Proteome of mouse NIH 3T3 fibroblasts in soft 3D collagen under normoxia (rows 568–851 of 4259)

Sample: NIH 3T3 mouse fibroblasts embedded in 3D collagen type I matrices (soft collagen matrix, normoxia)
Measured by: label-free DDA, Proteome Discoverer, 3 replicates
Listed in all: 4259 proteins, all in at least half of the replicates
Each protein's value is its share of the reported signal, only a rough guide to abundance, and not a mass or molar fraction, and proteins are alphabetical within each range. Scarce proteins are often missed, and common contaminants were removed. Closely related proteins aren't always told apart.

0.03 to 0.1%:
Acad9
Acadvl
Ankfy1
Arcn1
Atp5mg
Camk2d
Capn2
Col6a2
Ctsb
Cyb5a
Cyfip1
Ddx1
Dhx15
Ecpas
Eif3e
Epb41l3
Gart
Glod4
Hdgf
Hsd17b12
Inf2
Irf2bpl
Mcm4
Nop58
Ppid
Prpf19
Psip1
Psma5
Psmd12
Pycr2
Rab10
Raly
Rcc2
Rnh1
Rps24
Ruvbl1
Sars1
Sec23a
Snx1
Srsf6
Stub1
Sub1
Sympk

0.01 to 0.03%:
Abce1
Acadm
Acin1
Acot9
Acyp1
Adh5
Adk
Adsl
Ahsa1
Aifm1
Ak2
Aldh1l2
Anp32a
Anxa7
Ap2a1
Arpc4
Arpc5
Atl3
Atp1a1
Atp2b1
Atp6v1b2
Atp6v1e1
Atxn10
Bag3
Blvra
Brd4
Capza1
Capzb
Cask
Cbr1
Cbx3
Cdc37
Cdk1
Ckap5
Clta
Cndp2
Cnn2
Cnn3
Coa7
Col1a2
Col6a1
Copg1
Cops2
Cops4
Cops5
Coro1b
Cotl1
Cox6b1
Cpne1
Cpt2
Ctsa
Ctsd
Cul1
Cyp51a1
Dab2
Dclk1
Ddost
Ddx27
Ddx6
Diaph1
Dkc1
Dlat
Dnaja2
Echs1
Eea1
Ehd2
Eif3d
Eif3i
Eif4h
Emc1
Ergic1
Ewsr1
Fam162a
Fh
Fkbp10
Fkbp9
Fndc3b
Fth1
Ftl1
Ftsj3
Fubp1
Gaa
Gfpt1
Gnb1
Got1
Gpd2
Gspt1
Hcfc1
Hint1
Hnrnpa0
Hnrnpll
Hnrnpul1
Hsd17b4
Hspa1a
Hspa4l
Hsph1
Huwe1
Idh3a
Igf2bp1
Igf2r
Ilf2
Ilk
Impact
Impdh2
Ipo9
Ivd
Khdrbs1
Lamp1
Larp7
Lasp1
Lrpap1
Macf1
Macroh2a2
Manf
Map2k2
Marcks
Mat2a
Mfge8
Mocs1
Mrpl2
Mta2
Mtx2
Naa15
Naca
Nars1
Nasp
Ndufa4
Niban2
Nle1
Nrdc
Nsdhl
Nsfl1c
Nsun2
Nudc
Otub1
P4ha2
Pafah1b1
Pak2
Papss1
Parp1
Pcbp2
Pcyox1
Pdhb
Pdlim5
Pgrmc1
Pitpna
Plaa
Plod3
Pnn
Poldip3
Ppa1
Prdx3
Prkaca
Prkacb
Prmt1
Prps1
Psmb2
Psmb6
Psmd7
Psme1
Ptms
Puf60
Pygb
Rai14
Ranbp2
Rbbp4
Rbfox2
Rbm14
Rbp1
Rdx
Rexo2
Rfc4
Rhoa
Ric8a
Rpl36a
Rpl39
Rpl9
Rps15
Rps28
Rps29
S100a11
Sae1
Sarnp
Scp2
Sdhb
Sec22b
Sec61a1
Sf3a2
Sgpl1
Sh3kbp1
Skic8
Slc12a2
Slc25a1
Slk
Smc1a
Smc2
Smc3
Smc4
Sms
Snrnp70
Snrpa
Snrpb
Snrpd2
Snx2
Snx3
Sqor
Srrm2
Srrt
Srsf7
Steap3
Strap
Suclg2
Sumo2
Syne2
Tbca
Tbcb
Tcea1
Tcerg1
Thrap3
Tmed10
Tmed9
Tnks1bp1
Top2b
Tpm2
Trnt1
Tubb2a
Tubb6
Twf1
Txndc12
Txnl1
Txnrd1
U2af2
Uba2
Ubap2l
Ube2i
Ube2l3
Ube2v1
Ubtf
Ubxn7
Usp9x
Zyx